# cdr – Coenzyme A disulfide reductase, Staphylococcus aureus

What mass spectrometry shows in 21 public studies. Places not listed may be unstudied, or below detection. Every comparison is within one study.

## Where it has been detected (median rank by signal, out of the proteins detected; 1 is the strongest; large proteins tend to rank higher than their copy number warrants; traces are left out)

- cultured cells  #270 of 1300 (20 studies, middle half 220 to 320)

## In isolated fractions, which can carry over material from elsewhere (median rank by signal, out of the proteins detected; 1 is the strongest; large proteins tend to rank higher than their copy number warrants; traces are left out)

- cultured cells, culture medium  #280 of 1100 (2 studies, 160 to 390)

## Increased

- pooled human serum (2 h) vs RPMI 1640 medium (2 h), in Staphylococcus aureus strain BPH2819 cultured cells: 1.5× (n=6)
- monensin-resistant mutant 4 vs susceptible parent strain, in Staphylococcus aureus USA300 JE2 strains grown in Mueller-Hinton broth: 1.4× (n=2)
- 500 µM 2,2-dipyridyl (6 h) vs untreated, in Staphylococcus aureus USA300 LAC wild-type cells grown in TSB: 1.9× (n=3)
- 6 µM L15 (5 h) vs DMSO, in Staphylococcus aureus USA300 Lac (JE2) cells: 1.9× (n=4)

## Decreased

- 16 h vs 3 h of growth, in secreted proteins from Staphylococcus aureus USA300 LAC cultures grown in TSB: 9.7× (n=4)

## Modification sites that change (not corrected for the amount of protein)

- T15 and/or S18 phosphorylation (O52582): stp deletion vs wild type, both at pH 5.5, in Staphylococcus aureus NCTC 8325 cells: 2.8× lower (n=4)
- T15 and/or S18 phosphorylation (O52582): acidic pH 5.5 vs pH 7.4, wild type, in Staphylococcus aureus NCTC 8325 cells: 16× higher (n=4)